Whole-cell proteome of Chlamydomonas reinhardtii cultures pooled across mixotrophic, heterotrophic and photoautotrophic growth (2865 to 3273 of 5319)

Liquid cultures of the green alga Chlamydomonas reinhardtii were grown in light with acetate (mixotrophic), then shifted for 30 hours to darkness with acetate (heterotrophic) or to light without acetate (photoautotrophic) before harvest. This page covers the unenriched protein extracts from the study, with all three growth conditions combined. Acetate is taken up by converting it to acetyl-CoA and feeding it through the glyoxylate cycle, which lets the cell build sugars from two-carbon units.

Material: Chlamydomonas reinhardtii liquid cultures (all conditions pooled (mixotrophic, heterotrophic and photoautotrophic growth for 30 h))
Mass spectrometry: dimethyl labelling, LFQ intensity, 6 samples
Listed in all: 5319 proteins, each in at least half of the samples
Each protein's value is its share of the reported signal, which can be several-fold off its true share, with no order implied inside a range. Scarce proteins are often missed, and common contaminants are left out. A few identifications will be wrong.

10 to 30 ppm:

| gene | protein |
| --- | --- |
| CCS1 | Cytochrome c biogenesis protein CCS1, chloroplastic |
| CFAP61 | Cilia- and flagella-associated protein 61 |
| CHLRE_01g000650v5 | Amine oxidase |
| CHLRE_01g000850v5 | Uncharacterized protein |
| CHLRE_01g002050v5 | Acid phosphatase |
| CHLRE_01g002451v5 | C2 domain-containing protein |
| CHLRE_01g008600v5 | Uncharacterized protein |
| CHLRE_01g010700v5 | t-SNARE coiled-coil homology domain-containing protein |
| CHLRE_01g012500v5 | PRA1 family protein |
| CHLRE_01g013600v5 | BAT2 N-terminal domain-containing protein |
| CHLRE_01g015750v5 | NIPSNAP domain-containing protein |
| CHLRE_01g016850v5 | Small EDRK-rich factor-like N-terminal domain-containing protein |
| CHLRE_01g018850v5 | Endonuclease/exonuclease/phosphatase domain-containing protein |
| CHLRE_01g019200v5 | Uncharacterized protein |
| CHLRE_01g019500v5 | Uncharacterized protein |
| CHLRE_01g021450v5 | Cytochrome c-type biogenesis protein H TPR domain-containing protein |
| CHLRE_01g021500v5 | Choline transporter-like protein |
| CHLRE_01g022350v5 | ATP-dependent RNA helicase |
| CHLRE_01g022600v5 | Sulfotransferase |
| CHLRE_01g024150v5 | Uncharacterized protein |
| CHLRE_01g025450v5 | Dynein regulatory complex protein 9 |
| CHLRE_01g027050v5 | Cilia- and flagella-associated protein 36 |
| CHLRE_01g028350v5 | Uncharacterized protein |
| CHLRE_01g030150v5 | Mini-chromosome maintenance complex-binding protein |
| CHLRE_01g031200v5 | Signal recognition particle 14 kDa protein |
| CHLRE_01g032500v5 | J domain-containing protein |
| CHLRE_01g034100v5 | Uncharacterized protein |
| CHLRE_01g037650v5 | Uncharacterized protein |
| CHLRE_01g038600v5 | Uncharacterized protein |
| CHLRE_01g038950v5 | Selenoprotein F |
| CHLRE_01g039750v5 | Peptide deformylase |
| CHLRE_01g044700v5 | Glutathione S-transferase |
| CHLRE_01g045350v5 | Flagellar associated protein |
| CHLRE_01g045902v5 | MIP18 family-like domain-containing protein |
| CHLRE_01g047229v5 | CDK5RAP3 protein homolog |
| CHLRE_01g049400v5 | HIT-type domain-containing protein |
| CHLRE_01g050000v5 | EXPERA domain-containing protein |
| CHLRE_01g051750v5 | Uncharacterized protein |
| CHLRE_01g051800v5 | Aminotransferase class I/classII large domain-containing protein |
| CHLRE_01g053288v5 | RNA 3'-terminal-phosphate cyclase (ATP) |
| CHLRE_01g068377v5 | CCAAT-binding factor domain-containing protein |
| CHLRE_01g070202v5 | Uncharacterized protein |
| CHLRE_02g075600v5 | DNA-directed RNA polymerase |
| CHLRE_02g078550v5 | Trichohyalin-plectin-homology domain-containing protein |
| CHLRE_02g081650v5 | DUF7906 domain-containing protein |
| CHLRE_02g082350v5 | Uncharacterized protein |
| CHLRE_02g083450v5 | FAD-binding domain-containing protein |
| CHLRE_02g086300v5 | Uncharacterized protein |
| CHLRE_02g091850v5 | Enoyl-CoA hydratase |
| CHLRE_02g095070v5 | Signal recognition particle 19 kDa protein |
| CHLRE_02g095147v5 | Alpha-1,3/1,6-mannosyltransferase ALG2 |
| CHLRE_02g095400v5 | Brix domain-containing protein |
| CHLRE_02g097000v5 | dihydropyrimidinase |
| CHLRE_02g102450v5 | Uncharacterized protein |
| CHLRE_02g106300v5 | Uncharacterized protein |
| CHLRE_02g107400v5 | Uncharacterized protein |
| CHLRE_02g107850v5 | Uncharacterized protein |
| CHLRE_02g108100v5 | Peptidase M28 domain-containing protein |
| CHLRE_02g108400v5 | Dolichyl-diphosphooligosaccharide--protein glycosyltransferase subunit DAD1 |
| CHLRE_02g109600v5 | Inositol-1-monophosphatase |
| CHLRE_02g110500v5 | K Homology domain-containing protein |
| CHLRE_02g113700v5 | UVR domain-containing protein |
| CHLRE_02g116450v5 | Ribulose-phosphate 3-epimerase |
| CHLRE_02g119700v5 | Glycoside hydrolase family 42 N-terminal domain-containing protein |
| CHLRE_02g119950v5 | Uncharacterized protein |
| CHLRE_02g141250v5 | protein-serine/threonine phosphatase |
| CHLRE_02g142266v5 | CYP97A5 |
| CHLRE_02g143567v5 | Uncharacterized protein |
| CHLRE_02g143600v5 | SAC3/GANP/THP3 conserved domain-containing protein |
| CHLRE_03g146447v5 | Uncharacterized protein |
| CHLRE_03g148300v5 | Uncharacterized protein |
| CHLRE_03g149950v5 | Uncharacterized protein |
| CHLRE_03g154250v5 | Protein kinase domain-containing protein |
| CHLRE_03g155250v5 | Fungal lipase-like domain-containing protein |
| CHLRE_03g155850v5 | SPOC domain-containing protein |
| CHLRE_03g158050v5 | Protein-serine/threonine phosphatase |
| CHLRE_03g158500v5 | Protein kinase domain-containing protein |
| CHLRE_03g164900v5 | Protein kinase domain-containing protein |
| CHLRE_03g170200v5 | C2 domain-containing protein |
| CHLRE_03g171600v5 | Survival protein SurE-like phosphatase/nucleotidase domain-containing protein |
| CHLRE_03g171751v5 | CNNM transmembrane domain-containing protein |
| CHLRE_03g172150v5 | SEC7 domain-containing protein |
| CHLRE_03g173000v5 | Uncharacterized protein |
| CHLRE_03g173600v5 | Ubiquitin-like domain-containing protein |
| CHLRE_03g173900v5 | RING-type E3 ubiquitin transferase |
| CHLRE_03g174750v5 | Uncharacterized protein |
| CHLRE_03g180300v5 | Uncharacterized protein |
| CHLRE_03g183050v5 | Uncharacterized protein |
| CHLRE_03g184900v5 | Uncharacterized protein |
| CHLRE_03g186150v5 | Optic atrophy 3 protein |
| CHLRE_03g186200v5 | Phosphatidate cytidylyltransferase |
| CHLRE_03g187000v5 | TATA element modulatory factor 1 TATA binding domain-containing protein |
| CHLRE_03g188500v5 | Uncharacterized protein |
| CHLRE_03g189350v5 | DUF7148 domain-containing protein |
| CHLRE_03g192350v5 | Kelch repeat protein |
| CHLRE_03g194800v5 | Protein CLP1 homolog |
| CHLRE_03g197050v5 | Core Histone H2A/H2B/H3 domain-containing protein |
| CHLRE_03g201776v5 | RWD domain-containing protein |
| CHLRE_03g203450v5 | 40S ribosomal protein S21 |
| CHLRE_03g203800v5 | Uncharacterized protein |
| CHLRE_03g204465v5 | Glycosyl transferase CAP10 domain-containing protein |
| CHLRE_03g205050v5 | Acyltransferase |
| CHLRE_04g211600v5 | non-specific serine/threonine protein kinase |
| CHLRE_04g212300v5 | PPM-type phosphatase domain-containing protein |
| CHLRE_04g215250v5 | Uncharacterized protein |
| CHLRE_04g217949v5 | EF-hand domain-containing protein |
| CHLRE_04g218500v5 | ShKT domain-containing protein |
| CHLRE_04g221050v5 | Protein ENHANCED DISEASE RESISTANCE 2 C-terminal domain-containing protein |
| CHLRE_04g221650v5 | DNA topoisomerase (ATP-hydrolyzing) |
| CHLRE_04g223000v5 | RAVE complex protein Rav1 C-terminal domain-containing protein |
| CHLRE_04g227900v5 | Uncharacterized protein |
| CHLRE_04g228500v5 | Uncharacterized protein |
| CHLRE_04g228650v5 | Uncharacterized protein |
| CHLRE_04g231026v5 | Chromo domain-containing protein |
| CHLRE_05g233300v5 | diphthine methyl ester synthase |
| CHLRE_05g237050v5 | Uncharacterized protein |
| CHLRE_05g238200v5 | Uncharacterized protein |
| CHLRE_05g244236v5 | tRNA (adenine(58)-N(1))-methyltransferase |
| CHLRE_05g245101v5 | BTB domain-containing protein |
| CHLRE_05g247400v5 | Rhodanese domain-containing protein |
| CHLRE_05g248150v5 | Phospholipid/glycerol acyltransferase domain-containing protein |
| CHLRE_06g250500v5 | ATP-dependent (S)-NAD(P)H-hydrate dehydratase |
| CHLRE_06g254600v5 | Uncharacterized protein |
| CHLRE_06g254800v5 | Splicing factor 3B subunit 4 |
| CHLRE_06g259800v5 | MI domain-containing protein |
| CHLRE_06g266900v5 | Uncharacterized protein |
| CHLRE_06g267500v5 | Proteasome subunit beta type-3 |
| CHLRE_06g267700v5 | Peptidase S49 domain-containing protein |
| CHLRE_06g267850v5 | Phospholipid scramblase |
| CHLRE_06g268150v5 | non-specific serine/threonine protein kinase |
| CHLRE_06g268200v5 | Uncharacterized protein |
| CHLRE_06g271900v5 | EF-hand domain-containing protein |
| CHLRE_06g271950v5 | Uncharacterized protein |
| CHLRE_06g273050v5 | Uncharacterized protein |
| CHLRE_06g273550v5 | Uncharacterized protein |
| CHLRE_06g274600v5 | Uncharacterized protein |
| CHLRE_06g277200v5 | Dethiobiotin synthase |
| CHLRE_06g278103v5 | DOMON domain-containing protein |
| CHLRE_06g278126v5 | Sphingomyelin phosphodiesterase 4 |
| CHLRE_06g278175v5 | Uncharacterized protein |
| CHLRE_06g278183v5 | Uncharacterized protein |
| CHLRE_06g278234v5 | WW domain-containing protein |
| CHLRE_06g278264v5 | Uncharacterized protein |
| CHLRE_06g283200v5 | SET domain-containing protein |
| CHLRE_06g283850v5 | Uncharacterized protein |
| CHLRE_06g284000v5 | BSD domain-containing protein |
| CHLRE_06g284450v5 | FCP1 homology domain-containing protein |
| CHLRE_06g286000v5 | Uncharacterized protein |
| CHLRE_06g288350v5 | Transcription initiation factor IIF subunit alpha |
| CHLRE_06g288750v5 | RRM domain-containing protein |
| CHLRE_06g288800v5 | Uncharacterized protein |
| CHLRE_06g294700v5 | PLAT domain-containing protein |
| CHLRE_06g296400v5 | Isovaleryl-CoA dehydrogenase, mitochondrial |
| CHLRE_06g298950v5 | Queuosine 5'-phosphate N-glycosylase/hydrolase |
| CHLRE_06g301850v5 | Uncharacterized protein |
| CHLRE_06g302800v5 | non-specific serine/threonine protein kinase |
| CHLRE_06g303700v5 | Uncharacterized protein |
| CHLRE_07g313250v5 | ABC transporter domain-containing protein |
| CHLRE_07g315400v5 | Uncharacterized protein |
| CHLRE_07g316100v5 | Trs120/TRAPPC9 N-terminal domain-containing protein |
| CHLRE_07g321200v5 | SET domain-containing protein |
| CHLRE_07g322176v5 | DNA-directed RNA polymerase subunit beta |
| CHLRE_07g326400v5 | Protein YIP |
| CHLRE_07g328400v5 | RNA binding protein |
| CHLRE_07g334200v5 | RNA helicase |
| CHLRE_07g336450v5 | Uncharacterized protein |
| CHLRE_07g339750v5 | Ferrochelatase |
| CHLRE_07g340900v5 | Cytokinin riboside 5'-monophosphate phosphoribohydrolase |
| CHLRE_07g342920v5 | Xaa-Pro dipeptidase |
| CHLRE_07g346800v5 | FAD-dependent oxidoreductase domain-containing protein 1 |
| CHLRE_07g349850v5 | Uncharacterized protein |
| CHLRE_07g351700v5 | ER membrane protein complex subunit 4 |
| CHLRE_07g353230v5 | ADP-ribosylhydrolase ARH3 |
| CHLRE_07g353700v5 | Uncharacterized protein |
| CHLRE_07g357900v5 | Calnexin |
| CHLRE_08g358531v5 | TLC domain-containing protein |
| CHLRE_08g359900v5 | Protein kinase domain-containing protein |
| CHLRE_08g360600v5 | ERD4-related membrane protein |
| CHLRE_08g363950v5 | GPI inositol-deacylase |
| CHLRE_08g367550v5 | Uncharacterized protein |
| CHLRE_08g368500v5 | Uncharacterized protein |
| CHLRE_08g368700v5 | SET domain-containing protein |
| CHLRE_08g371650v5 | Uncharacterized protein |
| CHLRE_08g372000v5 | Uncharacterized protein |
| CHLRE_08g372500v5 | Elongator complex protein 1 |
| CHLRE_08g372550v5 | cyclin-dependent kinase |
| CHLRE_08g373346v5 | Glycosyl transferase CAP10 domain-containing protein |
| CHLRE_08g378200v5 | NAD(P)H-hydrate epimerase |
| CHLRE_08g379700v5 | phosphoacetylglucosamine mutase |
| CHLRE_08g379950v5 | Fe2OG dioxygenase domain-containing protein |
| CHLRE_08g382300v5 | CCB4 |
| CHLRE_08g383550v5 | U-box domain-containing protein |
| CHLRE_08g385500v5 | Alpha-amylase |
| CHLRE_09g386137v5 | Metal-independent alpha-mannosidase |
| CHLRE_09g386732v5 | Uncharacterized protein |
| CHLRE_09g386756v5 | Methyltransferase FkbM domain-containing protein |
| CHLRE_09g387134v5 | Uncharacterized protein |
| CHLRE_09g387245v5 | dolichyl-diphosphooligosaccharide--protein glycotransferase |
| CHLRE_09g387763v5 | Glycerol-3-phosphate dehydrogenase [NAD(+)] |
| CHLRE_09g389250v5 | Amine oxidase domain-containing protein |
| CHLRE_09g389300v5 | U2A'/phosphoprotein 32 family A C-terminal domain-containing protein |
| CHLRE_09g389763v5 | Hydroxyproline O-arabinosyltransferase-like domain-containing protein |
| CHLRE_09g392208v5 | Uncharacterized protein |
| CHLRE_09g394917v5 | Uncharacterized protein |
| CHLRE_09g394954v5 | VTT domain-containing protein |
| CHLRE_09g395362v5 | Uncharacterized protein |
| CHLRE_09g397400v5 | Protochlorophyllide reductase |
| CHLRE_09g398350v5 | RING-type E3 ubiquitin transferase |
| CHLRE_09g402404v5 | EF-hand domain-containing protein |
| CHLRE_09g402800v5 | Uncharacterized protein |
| CHLRE_09g403200v5 | Cytochrome b5 domain-containing protein 1 |
| CHLRE_09g405500v5 | Uncharacterized protein |
| CHLRE_09g407250v5 | Uncharacterized protein |
| CHLRE_09g407801v5 | Protein kinase domain-containing protein |
| CHLRE_09g409200v5 | Uncharacterized protein |
| CHLRE_09g409801v5 | HD/PDEase domain-containing protein |
| CHLRE_09g410300v5 | Uncharacterized protein |
| CHLRE_09g411300v5 | Uncharacterized protein |
| CHLRE_09g411450v5 | Protein kintoun |
| CHLRE_09g416650v5 | Glycosyltransferase |
| CHLRE_09g416700v5 | O-methyltransferase |
| CHLRE_10g418400v5 | Smr domain-containing protein |
| CHLRE_10g422700v5 | Methyltransferase type 11 domain-containing protein |
| CHLRE_10g424500v5 | Ribokinase |
| CHLRE_10g424550v5 | Uncharacterized protein |
| CHLRE_10g425675v5 | Nuclear pore complex protein |
| CHLRE_10g426400v5 | Thioredoxin domain-containing protein |
| CHLRE_10g433100v5 | Uncharacterized protein |
| CHLRE_10g434600v5 | Ion transport domain-containing protein |
| CHLRE_10g436650v5 | Uncharacterized protein |
| CHLRE_10g438100v5 | Phosphoglycolate phosphatase |
| CHLRE_10g438200v5 | RanBP-type and C3HC4-type zinc finger-containing protein 1 |
| CHLRE_10g438600v5 | Translation machinery associated TMA7 |
| CHLRE_10g438700v5 | Small-subunit processome Utp12 domain-containing protein |
| CHLRE_10g440400v5 | Uncharacterized protein |
| CHLRE_10g440900v5 | Ribosomal RNA-processing protein 43 |
| CHLRE_10g441000v5 | TFIIS N-terminal domain-containing protein |
| CHLRE_10g442200v5 | Ketoreductase domain-containing protein |
| CHLRE_10g444450v5 | WW domain-containing protein |
| CHLRE_10g445050v5 | RCK C-terminal domain-containing protein |
| CHLRE_10g446700v5 | S-acyltransferase |
| CHLRE_10g450850v5 | C2 domain-containing protein |
| CHLRE_10g450879v5 | Brix domain-containing protein |
| CHLRE_10g454250v5 | peptidylprolyl isomerase |
| CHLRE_10g455700v5 | Uncharacterized protein |
| CHLRE_10g463300v5 | DUF7906 domain-containing protein |
| CHLRE_10g463350v5 | Uncharacterized protein |
| CHLRE_10g463600v5 | sn-1-specific diacylglycerol lipase |
| CHLRE_10g465850v5 | Pan3 C-terminal knob domain-containing protein |
| CHLRE_11g467647v5 | COP9 signalosome complex subunit 6 |
| CHLRE_11g467712v5 | CBM20 domain-containing protein |
| CHLRE_11g474900v5 | Uncharacterized protein |
| CHLRE_11g475050v5 | Uncharacterized protein |
| CHLRE_11g475350v5 | Anamorsin homolog |
| CHLRE_11g477800v5 | Histone deacetylase domain-containing protein |
| CHLRE_11g478750v5 | peptidylprolyl isomerase |
| CHLRE_11g482483v5 | Antiviral helicase |
| CHLRE_11g482700v5 | HMG box domain-containing protein |
| CHLRE_12g486400v5 | Rab-GAP TBC domain-containing protein |
| CHLRE_12g487450v5 | C2 Aida-type domain-containing protein |
| CHLRE_12g490250v5 | Uncharacterized protein |
| CHLRE_12g497000v5 | Uncharacterized protein |
| CHLRE_12g497750v5 | Trehalose 6-phosphate phosphatase |
| CHLRE_12g499400v5 | Peptidyl-prolyl cis-trans isomerase |
| CHLRE_12g500400v5 | Uncharacterized protein |
| CHLRE_12g502050v5 | Uncharacterized protein |
| CHLRE_12g503950v5 | CRAL-TRIO domain-containing protein |
| CHLRE_12g505200v5 | DEAD box RNA helicase |
| CHLRE_12g507250v5 | DIS3-like exonuclease 1 |
| CHLRE_12g507450v5 | Uncharacterized protein |
| CHLRE_12g507750v5 | Protein kinase domain-containing protein |
| CHLRE_12g514450v5 | PSP proline-rich domain-containing protein |
| CHLRE_12g515500v5 | C2H2-type domain-containing protein |
| CHLRE_12g518300v5 | Coiled-coil domain-containing protein 12 |
| CHLRE_12g520250v5 | Paf1 complex component |
| CHLRE_12g521000v5 | Uncharacterized protein |
| CHLRE_12g521650v5 | Serine aminopeptidase S33 domain-containing protein |
| CHLRE_12g524200v5 | Signal peptidase complex subunit 2 |
| CHLRE_12g525650v5 | cysteine desulfurase |
| CHLRE_12g526950v5 | TFIID subunit TAF5 NTD2 domain-containing protein |
| CHLRE_12g532450v5 | UDP-glucose 6-dehydrogenase |
| CHLRE_12g538150v5 | Chloride conductance regulatory protein ICln |
| CHLRE_12g538850v5 | EF-hand domain-containing protein |
| CHLRE_12g541550v5 | Ysc84 actin-binding domain-containing protein |
| CHLRE_12g544400v5 | non-specific serine/threonine protein kinase |
| CHLRE_12g546650v5 | E2 ubiquitin-conjugating enzyme |
| CHLRE_12g547400v5 | Uncharacterized protein |
| CHLRE_12g547950v5 | Smr domain-containing protein |
| CHLRE_12g549000v5 | Pherophorin domain-containing protein |
| CHLRE_12g549700v5 | K Homology domain-containing protein |
| CHLRE_12g553600v5 | SET domain-containing protein |
| CHLRE_12g554700v5 | R-SNARE protein, Sec22-family |
| CHLRE_12g555951v5 | CMP/dCMP-type deaminase domain-containing protein |
| CHLRE_12g557800v5 | Programmed cell death protein 5 |
| CHLRE_12g558400v5 | Queuine tRNA-ribosyltransferase catalytic subunit 1 |
| CHLRE_13g564050v5 | PsbP C-terminal domain-containing protein |
| CHLRE_13g566150v5 | rRNA methyltransferase 1, mitochondrial |
| CHLRE_13g566850v5 | Uncharacterized protein |
| CHLRE_13g567100v5 | FAD-binding PCMH-type domain-containing protein |
| CHLRE_13g569750v5 | WW domain-containing protein |
| CHLRE_13g570550v5 | CMP/dCMP-type deaminase domain-containing protein |
| CHLRE_13g571500v5 | Uncharacterized protein |
| CHLRE_13g573800v5 | Uridine kinase |
| CHLRE_13g575300v5 | Protein kinase domain-containing protein |
| CHLRE_13g577500v5 | t-SNARE coiled-coil homology domain-containing protein |
| CHLRE_13g579734v5 | Mannosyl-oligosaccharide glucosidase |
| CHLRE_13g584950v5 | Uncharacterized protein |
| CHLRE_13g586550v5 | Uncharacterized protein |
| CHLRE_13g587600v5 | Carbohydrate binding module family 25 domain-containing protein |
| CHLRE_13g587750v5 | Conserved oligomeric Golgi complex subunit 6 |
| CHLRE_13g587800v5 | Uncharacterized protein |
| CHLRE_13g591200v5 | Histone H2B |
| CHLRE_13g591951v5 | Uncharacterized protein |
| CHLRE_13g602850v5 | RRM domain-containing protein |
| CHLRE_13g605100v5 | Phosphodiesterase |
| CHLRE_13g606800v5 | DUF218 domain-containing protein |
| CHLRE_14g608850v5 | CSN8/PSMD8/EIF3K domain-containing protein |
| CHLRE_14g610351v5 | Uncharacterized protein |
| CHLRE_14g611300v5 | Channelopsin 1 |
| CHLRE_14g611517v5 | GST C-terminal domain-containing protein |
| CHLRE_14g612000v5 | Protein kinase domain-containing protein |
| CHLRE_14g613600v5 | Uncharacterized protein |
| CHLRE_14g613950v5 | ABC transporter domain-containing protein |
| CHLRE_14g614400v5 | Uncharacterized protein |
| CHLRE_14g615450v5 | Uncharacterized protein |
| CHLRE_14g615800v5 | CASTOR/POLLUX/SYM8 ion channel conserved domain-containing protein |
| CHLRE_14g618860v5 | Uncharacterized protein |
| CHLRE_14g619300v5 | Peptidyl-prolyl cis-trans isomerase |
| CHLRE_14g619350v5 | ATPase |
| CHLRE_14g623300v5 | tRNA 4-demethylwyosine synthase (AdoMet-dependent) |
| CHLRE_14g625625v5 | AAA+ ATPase domain-containing protein |
| CHLRE_14g626500v5 | Uncharacterized protein |
| CHLRE_14g628050v5 | Conserved oligomeric Golgi complex subunit 1 |
| CHLRE_14g632000v5 | GrpE protein homolog |
| CHLRE_15g640250v5 | 60S ribosomal export protein NMD3 |
| CHLRE_15g640400v5 | RAP domain-containing protein |
| CHLRE_15g641250v5 | EF-hand domain-containing protein |
| CHLRE_16g648900v5 | Selenoprotein O |
| CHLRE_16g649650v5 | UspA domain-containing protein |
| CHLRE_16g651000v5 | Replication protein A subunit |
| CHLRE_16g652000v5 | Uncharacterized protein |
| CHLRE_16g653300v5 | BZIP domain-containing protein |
| CHLRE_16g658450v5 | GTPase Der |
| CHLRE_16g661950v5 | Uncharacterized protein |
| CHLRE_16g664450v5 | ENTH domain-containing protein |
| CHLRE_16g665200v5 | Uncharacterized protein |
| CHLRE_16g665650v5 | Hflx-type G domain-containing protein |
| CHLRE_16g670050v5 | Oxysterol binding protein |
| CHLRE_16g671100v5 | COP9 signalosome complex subunit 3 |
| CHLRE_16g674400v5 | Uncharacterized protein |
| CHLRE_16g675500v5 | peptidylprolyl isomerase |
| CHLRE_16g676850v5 | AAA+ ATPase domain-containing protein |
| CHLRE_16g678437v5 | Cytochrome P450 |
| CHLRE_16g678851v5 | PsbP C-terminal domain-containing protein |
| CHLRE_16g682350v5 | RBR-type E3 ubiquitin transferase |
| CHLRE_16g683350v5 | HotDog ACOT-type domain-containing protein |
| CHLRE_16g685500v5 | Galactose oxidase |
| CHLRE_16g685900v5 | type I protein arginine methyltransferase |
| CHLRE_16g688526v5 | Protein kinase domain-containing protein |
| CHLRE_16g689150v5 | Glycosyltransferase subfamily 4-like N-terminal domain-containing protein |
| CHLRE_16g689650v5 | Autophagy-related protein |
| CHLRE_16g691550v5 | Uncharacterized protein |
| CHLRE_16g692800v5 | NADP-dependent oxidoreductase domain-containing protein |
| CHLRE_16g693203v5 | ABC transporter domain-containing protein |
| CHLRE_16g695800v5 | CBM20 domain-containing protein |
| CHLRE_17g697050v5 | Uncharacterized protein |
| CHLRE_17g698365v5 | Uncharacterized protein |
| CHLRE_17g700250v5 | Uncharacterized protein |
| CHLRE_17g701300v5 | Uncharacterized protein |
| CHLRE_17g703850v5 | Uncharacterized protein |
| CHLRE_17g704300v5 | Calponin-homology (CH) domain-containing protein |
| CHLRE_17g705900v5 | Uncharacterized protein |
| CHLRE_17g706800v5 | Isochorismatase-like domain-containing protein |
| CHLRE_17g712000v5 | Uncharacterized protein |
| CHLRE_17g713000v5 | THUMP domain-containing protein |
| CHLRE_17g718650v5 | Uncharacterized protein |
| CHLRE_17g722100v5 | ELMO domain-containing protein |
| CHLRE_17g722250v5 | Uncharacterized protein |
| CHLRE_17g723550v5 | histidinol-phosphatase |
| CHLRE_17g724850v5 | Glutamate-rich WD repeat-containing protein 1 |
| CHLRE_17g725650v5 | Uncharacterized protein |
| CHLRE_17g727600v5 | Chorein N-terminal domain-containing protein |
| CHLRE_17g728300v5 | Calpain catalytic domain-containing protein |
| CHLRE_17g732250v5 | Uncharacterized protein |
| CHLRE_17g732900v5 | UmuC domain-containing protein |
| CHLRE_17g734250v5 | Protein kinase domain-containing protein |
| CHLRE_17g738150v5 | ERD4-related membrane protein |
| CHLRE_17g739850v5 | Dynein axonemal assembly factor 11-like CS domain-containing protein |
| CHLRE_17g740700v5 | Flagellar associated protein |
| CHLRE_17g743847v5 | U-box domain-containing protein |
| CHLRE_17g743947v5 | Uncharacterized protein |
| CHLRE_17g745147v5 | Uncharacterized protein |
| CHLRE_17g747897v5 | Fibrous sheath-interacting protein 1 |
| CHLRE_18g749247v5 | TOG domain-containing protein |
| CHLRE_18g749947v5 | EFHB C-terminal EF-hand domain-containing protein |
| CHLRE_19g750497v5 | RAP domain-containing protein |
| CRD1 | Magnesium-protoporphyrin IX monomethyl ester [oxidative] cyclase 1, chloroplastic |
| Cre07.g328800.t1.1 |  |
| Cre12.g485050.t1.2 |  |
| Cre12.g490700.t1.2 |  |
| Cre12.g533000.t1.2 |  |
| Cre17.g701250.t1.2 |  |
| DRC8 | Dynein regulatory complex protein 8 |
| FAP9 | Intraflagellar transport protein 22 |
| H2A-II | Histone H2A |
| LC1 | Dynein axonemal light chain 1 |
| ND1 | NADH-ubiquinone oxidoreductase chain 1 |
| rps12 | Small ribosomal subunit protein uS12c |
| TUBG | Tubulin gamma chain |